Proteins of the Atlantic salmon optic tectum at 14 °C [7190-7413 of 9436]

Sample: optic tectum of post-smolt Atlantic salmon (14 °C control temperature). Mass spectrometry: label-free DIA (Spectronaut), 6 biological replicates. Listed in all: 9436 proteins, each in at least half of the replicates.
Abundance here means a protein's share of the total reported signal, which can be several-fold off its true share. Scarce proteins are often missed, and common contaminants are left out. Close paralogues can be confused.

Protocadherin-10 isoform X1 (pcdh10): 6.6 ppm; 6-phosphofructo-2-kinase/fructose-2, 6-biphosphatase 2 isoform X1 (f262): 6.6 ppm; Syntaxin-4-like (LOC106589274): 6.6 ppm; ATP-binding cassette sub-family A member 2-like isoform X1 (LOC106580625): 6.6 ppm; Peroxisomal membrane protein PEX14 (pex14): 6.6 ppm; neuroserpin-like (LOC106613245): 6.6 ppm; Contactin-associated protein-like 4 (LOC106568417): 6.6 ppm; Aromatic-L-amino-acid decarboxylase-like (LOC106605416): 6.6 ppm; Glutamate receptor (LOC106565970): 6.6 ppm; Chromogranin-A isoform X1 (chga): 6.6 ppm; Lipid droplet-associated hydrolase (ldah): 6.6 ppm.
Bromodomain-containing protein 3-like isoform X1 (LOC106565369): 6.6 ppm; tRNA (adenine(58)-N(1))-methyltransferase (trmt61b): 6.6 ppm, seen in 5 of 6; Probable cationic amino acid transporter (LOC106575479): 6.6 ppm; Cardiomyopathy-associated protein 5-like isoform X1 (LOC106577504): 6.6 ppm; UPF0183 protein C16orf70 homolog isoform X1 (LOC106573725): 6.6 ppm; 39S ribosomal protein L10, mitochondrial (mrpl10): 6.6 ppm; Tetratricopeptide repeat protein 27 (ttc27): 6.6 ppm; Polyglutamine-binding protein 1 (PQBP1): 6.6 ppm; Regulation of nuclear pre-mRNA domain-containing protein 1A-like (LOC106570487): 6.6 ppm; Epsilon-sarcoglycan isoform X1 (sgce): 6.6 ppm; Solute carrier family 12 member 9-like (LOC106603597): 6.6 ppm, seen in 5 of 6.
Protein FAM91A1-like (LOC106570778): 6.6 ppm; ADNP homeobox protein 2-like (LOC106588587): 6.6 ppm; Arylacetamide deacetylase (AAAD): 6.6 ppm; Clusterin (CLUS): 6.6 ppm; Ubiquitin-like-conjugating enzyme ATG3 (LOC106575786): 6.6 ppm; PERQ amino acid-rich with GYF domain-containing protein 1-like isoform X1 (LOC106577760): 6.6 ppm; Retinoic acid receptor RXR (LOC106606082): 6.6 ppm; Sickle tail protein homolog isoform X1 (kiaa1217): 6.6 ppm, seen in 3 of 6; Docking protein 1b (LOC106578075): 6.6 ppm; Peptidase M20 domain-containing protein 2 (LOC106610685): 6.6 ppm; ADP-ribosylation factor GTPase-activating protein 3 (ARFG3): 6.6 ppm.
Helicase SKI2W-like isoform X1 (LOC106570056): 6.6 ppm; Dyskerin (DKC1): 6.6 ppm; tRNA-t(6)A37 methylthiotransferase (CDKAL): 6.6 ppm; Leucine-rich repeat-containing protein 49-like isoform X1 (LOC106562345): 6.5 ppm; Ras-related protein Rab-23-like (LOC106589799): 6.5 ppm; Glutamate--cysteine ligase (LOC106612605): 6.5 ppm; Potassium/sodium hyperpolarization-activated cyclic nucleotide-gated channel 2-like (LOC106569543): 6.5 ppm; Multimerin-2 (mmrn2): 6.5 ppm; Malectin-like (LOC106585496): 6.5 ppm, seen in 5 of 6; CLIP-associating protein 1-like isoform X1 (LOC106586426): 6.5 ppm; CCA tRNA nucleotidyltransferase 1, mitochondrial isoform X1 (TRNT1): 6.5 ppm.
Alsin-like isoform X1 (LOC106574246): 6.5 ppm; Calpain-2 catalytic subunit-like (LOC106565009): 6.5 ppm; CC001 protein isoform X1 (cc001): 6.5 ppm; Target of rapamycin complex subunit lst8 (mlst8): 6.5 ppm; Mitochondria-eating protein (spata18): 6.5 ppm; NADH dehydrogenase [ubiquinone] 1 alpha subcomplex assembly factor 4 (LOC106607726): 6.5 ppm; Ribosomal RNA-processing protein 4 (LOC106566956): 6.5 ppm; Tyrosine-protein kinase (FYN): 6.5 ppm; CTP synthase (PYRG1): 6.5 ppm; Sickle tail protein homolog isoform X1 (LOC106590114): 6.5 ppm; Ubiquitin carboxyl-terminal hydrolase 24 isoform X1 (usp24): 6.5 ppm.
Synaptotagmin-17 (syt17): 6.5 ppm; Cytoplasmic phosphatidylinositol transfer protein 1-like (LOC106606702): 6.5 ppm; Rho guanine nucleotide exchange factor 12-like isoform X1 (LOC106603740): 6.5 ppm; Homeobox protein Meis2 isoform X1 (meis2): 6.5 ppm; Thyroid receptor-interacting protein 11 (trip11): 6.5 ppm; Tubulin-specific chaperone E (tbce): 6.5 ppm; Kinesin-like protein (LOC106566426): 6.5 ppm; DnaJ homolog subfamily B member 12 (DJB12): 6.5 ppm; Tyrosine-protein phosphatase non-receptor type (LOC106572479): 6.5 ppm; RNA-binding protein Musashi homolog 1 isoform X1 (msi1): 6.5 ppm; Claudin (LOC106583106): 6.5 ppm.
1-acyl-sn-glycerol-3-phosphate acyltransferase eta (PLCG): 6.5 ppm; non-specific serine/threonine protein kinase (LOC106570786): 6.5 ppm; VPS9 domain-containing protein 1-like isoform X1 (LOC106573672): 6.5 ppm; fructose-bisphosphatase (LOC106593443): 6.5 ppm; Roundabout homolog 2-like isoform X1 (LOC106603263): 6.5 ppm; COMM domain-containing protein 1 (COMD1): 6.5 ppm; Adenylosuccinate synthetase isozyme 1 B (adss1b): 6.4 ppm; MAGUK p55 subfamily member 3-like isoform X1 (LOC106600799): 6.4 ppm; Band 4.1-like protein 2 isoform X1 (LOC106571359): 6.4 ppm; Tensin-1-like (LOC106600127): 6.4 ppm; Dedicator of cytokinesis protein 3-like (LOC106566212): 6.4 ppm.
Tumor-associated calcium signal transducer 2 (TACD2): 6.4 ppm, seen in 3 of 6; Kinesin-like protein (LOC106568303): 6.4 ppm; Calcium-transporting ATPase (atp2a3): 6.4 ppm; Aspartate beta-hydroxylase domain-containing protein 1 (asphd1): 6.4 ppm; Transcription and mRNA export factor ENY2-2 (eny2-2): 6.4 ppm; Protein angel homolog 2 isoform X1 (angel2): 6.4 ppm; Neuron navigator 3-like isoform X1 (LOC106609740): 6.4 ppm; Tensin-1 isoform X1 (LOC100286503): 6.4 ppm; Zinc finger MIZ domain-containing protein 2 (ZMIZ2): 6.4 ppm; N-acyl-aliphatic-L-amino acid amidohydrolase (acy1): 6.4 ppm; Ubiquitin-like modifier-activating enzyme 1 (LOC106566065): 6.4 ppm.
Nucleoside diphosphate kinase 7 (NDK7): 6.4 ppm; 28S ribosomal protein S35, mitochondrial (RT35): 6.4 ppm; Delta-aminolevulinic acid dehydratase (HEM2): 6.4 ppm; U4/U6 small nuclear ribonucleoprotein Prp3 (prpf3): 6.4 ppm, seen in 4 of 6; V-set and transmembrane domain-containing protein 2B (vstm2b): 6.4 ppm; Sister chromatid cohesion protein PDS5 homolog A-like (LOC106594457): 6.4 ppm; Vimentin A1-like (LOC106594165): 6.4 ppm; Transmembrane protein 53-like (LOC106599606): 6.4 ppm; Disabled homolog 1-like isoform X1 (LOC106584207): 6.4 ppm; Protein kinase C and casein kinase substrate in neurons protein 2-like (LOC106609561): 6.4 ppm; Zinc finger FYVE domain-containing protein 1-like isoform X1 (LOC106571063): 6.4 ppm.
Nucleoporin NUP42 (LOC106561161): 6.4 ppm; UPF0690 protein C1orf52 homolog (LOC106584048): 6.4 ppm; Neural cell adhesion molecule L1-like protein isoform X1 (LOC106572061): 6.4 ppm, seen in 5 of 6; Protein piccolo-like (LOC106609641): 6.4 ppm; UDP-glucuronosyltransferase-like (LOC106581954): 6.4 ppm; Uncharacterized protein LOC106569368 isoform X1 (LOC106569368): 6.4 ppm; Mannosyl-oligosaccharide glucosidase (LOC106609973): 6.4 ppm; Zinc finger and BTB domain-containing protein 14-like (LOC106591122): 6.4 ppm; 28S ribosomal protein S6, mitochondrial (RT06): 6.4 ppm; 28S ribosomal protein S28, mitochondrial (RT28): 6.4 ppm; Gamma-tubulin complex component (GCP2): 6.4 ppm.
Serine/threonine-protein phosphatase (LOC106585446): 6.4 ppm; protein-serine/threonine phosphatase (ssh1): 6.4 ppm; Neurabin-1-like isoform X1 (LOC106581761): 6.4 ppm; Arginyl-tRNA--protein transferase 1 (ate1): 6.4 ppm; non-specific serine/threonine protein kinase (LOC106570344): 6.4 ppm; Myosin-9 isoform X1 (LOC100380669): 6.3 ppm; dolichyl-phosphate-mannose--protein mannosyltransferase (tmtc3): 6.3 ppm; Rap1 GTPase-activating protein 2-like isoform X1 (LOC106602845): 6.3 ppm; LIM domain only protein 7 isoform X1 (lmo7): 6.3 ppm; Translation initiation factor IF-3, mitochondrial (mtif3): 6.3 ppm; G kinase-anchoring protein 1-like (LOC106580166): 6.3 ppm, seen in 3 of 6.
Mitotic-spindle organizing protein 2-like isoform X1 (LOC106568316): 6.3 ppm; Retinol dehydrogenase 10-A-like (LOC106590669): 6.3 ppm; Protein kinase C alpha type-like (LOC106606627): 6.3 ppm; vesicle-fusing ATPase (LOC106584355): 6.3 ppm; Leucine-rich repeat-containing protein 47-like (LOC106571990): 6.3 ppm; Active breakpoint cluster region-related protein-like (LOC106603511): 6.3 ppm; Nuclear pore complex protein Nup155-like isoform X1 (LOC106563918): 6.3 ppm; receptor protein-tyrosine kinase (LOC106576842): 6.3 ppm; EMI domain-containing protein 1-like isoform X1 (LOC106584977): 6.3 ppm; Trinucleotide repeat-containing gene 6C protein-like isoform X1 (LOC106564661): 6.3 ppm, seen in 4 of 6; Neuroblastoma-amplified sequence-like (LOC106608368): 6.3 ppm.
Protein PRRC1 (prrc1): 6.3 ppm; Biotin--protein ligase isoform X1 (hlcs): 6.3 ppm; 2-hydroxyacyl-CoA lyase 1 (hacl1): 6.3 ppm; Testican-1-like isoform X1 (LOC106604788): 6.3 ppm; PH and SEC7 domain-containing protein 3-like isoform X1 (LOC106571427): 6.3 ppm; Peptidyl-prolyl cis-trans isomerase (pin4): 6.3 ppm; Acyl-coenzyme A thioesterase 5-like isoform X1 (LOC106576041): 6.3 ppm; Probable C-mannosyltransferase DPY19L1 (LOC106581155): 6.3 ppm; Lariat debranching enzyme isoform X1 (dbr1): 6.3 ppm; HECT-type E3 ubiquitin transferase (LOC106569213): 6.3 ppm; Butyrophilin subfamily 2 member A1-like (LOC106577369): 6.3 ppm.
Cystathionine beta-synthase (LOC106582148): 6.3 ppm; Histone deacetylase complex subunit SAP130-like isoform X1 (LOC106568889): 6.3 ppm; LIM domain only protein 3-like (LOC106609845): 6.3 ppm; Ras-related protein Rab-26-like (LOC106589217): 6.2 ppm; Ras-specific guanine nucleotide-releasing factor RalGPS1 isoform X1 (ralgps1): 6.2 ppm, seen in 5 of 6; Transcription elongation factor spt6 (LOC106581197): 6.2 ppm; Stress-activated protein kinase JNK (LOC106604910): 6.2 ppm; Nuclear pore complex protein Nup160 (nup160): 6.2 ppm; Nitric oxide synthase-interacting protein (nosip): 6.2 ppm; Histone-lysine N-methyltransferase SETDB1-B-like (LOC106588190): 6.2 ppm, seen in 4 of 6; Kinesin light chain (LOC106580868): 6.2 ppm.
Sodium channel protein (LOC106565594): 6.2 ppm; Ras-related protein Rab-6B-like (LOC106568768): 6.2 ppm; Zinc finger protein-like 1 (LOC106603132): 6.2 ppm; ADP-ribosylation factor GTPase-activating protein 1-like isoform X1 (LOC106565400): 6.2 ppm; THAP domain-containing protein 11-like (LOC106562238): 6.2 ppm; Protein phosphatase 1F-like (LOC106590901): 6.2 ppm; Heterogeneous nuclear ribonucleoprotein H-like isoform X1 (LOC106612133): 6.2 ppm; Protein NOXP20-like (LOC106594418): 6.2 ppm; Potassium voltage-gated channel subfamily KQT member 2-like isoform X1 (LOC106583648): 6.2 ppm; Oxysterol-binding protein (LOC106586252): 6.2 ppm; Transmembrane protein 223 (tmem223): 6.2 ppm.
Insulin-like growth factor 2 mRNA-binding protein 3 isoform X1 (LOC106570533): 6.2 ppm, seen in 5 of 6; Cadherin-24 isoform X1 (LOC106600236): 6.2 ppm; Cysteine protease (atg4c): 6.2 ppm; Probable assembly chaperone of rpl4 isoform X1 (LOC106580016): 6.2 ppm, seen in 4 of 6; Abhydrolase domain-containing protein 14B (AB14B): 6.2 ppm; Noelin-2-like (LOC106595255): 6.2 ppm, seen in 5 of 6; Dysferlin-like (LOC106593516): 6.2 ppm, seen in 5 of 6; DNA repair protein XRCC1-like (LOC106605164): 6.2 ppm; poly(A)-specific ribonuclease (LOC106611868): 6.2 ppm; Coiled-coil domain-containing protein 115 (CC115): 6.2 ppm; DAZ-associated protein 1-like isoform X1 (LOC106573877): 6.2 ppm.
Long-chain-fatty-acid--CoA ligase ACSBG2-like isoform X1 (LOC106584374): 6.2 ppm; Serine/threonine-protein kinase RIO3 (LOC106590364): 6.2 ppm; Neurocan core protein-like (LOC106600559): 6.2 ppm; RasGAP-activating-like protein 1 isoform X1 (LOC106585515): 6.2 ppm; Neurosecretory protein VGF-like (LOC106577895): 6.2 ppm; Importin-9 (LOC106566056): 6.2 ppm; Phosphodiesterase (pde1c): 6.2 ppm, seen in 5 of 6; Uncharacterized protein DR_0269 (LOC106587904): 6.2 ppm; Signal transducing adapter molecule 2-like (LOC106586394): 6.2 ppm; Soluble lamin-associated protein of 75 kDa-like isoform X1 (LOC106562158): 6.2 ppm; E3 ubiquitin-protein ligase TRAF6 (LOC106592685): 6.2 ppm.
Tumor necrosis factor receptor type 1-associated DEATH domain protein (LOC106562229): 6.2 ppm; Nucleolar and coiled-body phosphoprotein 1-like isoform X1 (LOC106578809): 6.2 ppm; Coiled-coil domain-containing protein 25 (ccdc25): 6.2 ppm; Alpha/beta hydrolase domain-containing protein 17A-like (LOC106569516): 6.2 ppm; TIP41-like protein (TIP41): 6.2 ppm; Wiskott-Aldrich syndrome protein family member (LOC106590445): 6.1 ppm; Exosome complex component RRP43 (exosc8): 6.1 ppm; Epidermal growth factor receptor substrate 15-like 1 isoform X1 (LOC106613682): 6.1 ppm; Diacylglycerol kinase (LOC106604767): 6.1 ppm; Oxysterol-binding protein 2-like (LOC106585250): 6.1 ppm; Rho GDP-dissociation inhibitor 2-like (LOC106606230): 6.1 ppm.
Ribosome biogenesis protein wdr12 (wdr12): 6.1 ppm; DmX-like protein 2 (LOC106562546): 6.1 ppm; ELAV-like protein (LOC106613578): 6.1 ppm; CD44 antigen (LOC106561308): 6.1 ppm; Copper homeostasis protein cutC homolog (cutc): 6.1 ppm; Protein turtle homolog A-like isoform X1 (LOC106563221): 6.1 ppm; Histone deacetylase (HDA1B): 6.1 ppm; Exocyst complex component (LOC106560516): 6.1 ppm; E2/E3 hybrid ubiquitin-protein ligase UBE2O-like isoform X1 (LOC106564911): 6.1 ppm; Kaptin (KPTN): 6.1 ppm; Receptor-type tyrosine-protein phosphatase F (LOC106569824): 6.1 ppm.
60S ribosomal protein L31 (LOC106586486): 6.1 ppm; Phosphatidylinositol-4,5-bisphosphate 4-phosphatase (LOC106600488): 6.1 ppm; Tubulin polyglutamylase complex subunit 1 (tpgs1): 6.1 ppm; Mitochondrial inner membrane protein Mpv17 (MPV17): 6.1 ppm; Acyl-coenzyme A thioesterase 8 (ACOT8): 6.1 ppm; Inositol 1,4,5-trisphosphate receptor (LOC106573309): 6.1 ppm; Queuine tRNA-ribosyltransferase accessory subunit 2 (qtrtd1): 6.1 ppm; PH domain leucine-rich repeat-containing protein phosphatase 2-like isoform X1 (LOC106587351): 6.1 ppm; Integrin beta (ITB2): 6.1 ppm; Pumilio homolog 2 isoform X1 (pum2): 6.1 ppm; Collagen alpha-1(XII) chain-like isoform X1 (LOC106571269): 6.1 ppm, seen in 4 of 6.
DnaJ homolog subfamily C member 11-like isoform X1 (LOC106567260): 6.1 ppm, seen in 5 of 6; Adenosylhomocysteinase (LOC106566363): 6.1 ppm; Chondroitin sulfate proteoglycan 5-like isoform X1 (LOC106588805): 6.1 ppm; Cytochrome c oxidase assembly protein COX15 homolog (LOC106604458): 6.1 ppm.